# NF-kappa-B inhibitor cactus (cact) in Drosophila melanogaster [Q03017]

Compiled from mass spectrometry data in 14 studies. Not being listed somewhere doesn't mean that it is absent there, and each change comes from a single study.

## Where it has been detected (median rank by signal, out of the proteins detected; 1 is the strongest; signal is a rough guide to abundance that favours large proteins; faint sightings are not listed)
female reproductive tract	#750 of 1700 (1 study)
flight muscle	#1300 of 2200 (1 study)
head	#2500 of 4600 (4 studies, 610 to 3000)
larva	#3100 of 5100 (2 studies, 2800 to 3400)
prepupa	#3600 of 6900 (1 study)

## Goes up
dissected guts of adult male Drosophila melanogaster | P. entomophila infection (6 h) vs uninfected | 2.5× (n=5)
dissected guts of adult male Drosophila melanogaster | P. entomophila infection (16 h) vs uninfected | 3.7× (n=5)
dissected guts of adult female Drosophila melanogaster | P. entomophila infection (16 h) vs uninfected | 3.1× (n=5)
indirect flight muscles of adult Drosophila melanogaster | salm knockdown vs wild type | 6.5× (n=2)
whole third instar Drosophila melanogaster larvae | POLγ exonuclease-deficient mtDNA mutator vs tamas wild-type control | 1.6× (n=4)

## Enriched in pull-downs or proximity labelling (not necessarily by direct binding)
immunoprecipitates from synaptosome preparations of adult Drosophila melanogaster heads | anti-BRP immunoprecipitation vs IgG control | 15× (n=4)
anti-dCoREST pull-downs from nuclear extracts of Drosophila melanogaster S2 cells | anti-dCoREST pull-down vs IgG control | quantified only in anti-dCoREST (n=4)
streptavidin pull-downs of biotinylated proteins from Drosophila S2 cells | dSTING-MiniTurbo pull-down vs EGFP control | 2.3× (n=6)
anti-GFP pull-downs from salivary glands of third instar Drosophila melanogaster larvae | MIM-Emerald pull-down vs yw control pull-down | 3.8× (n=4)

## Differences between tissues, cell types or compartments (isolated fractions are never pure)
Drosophila melanogaster | jump muscle vs flight muscle | 3.5× higher (n=2)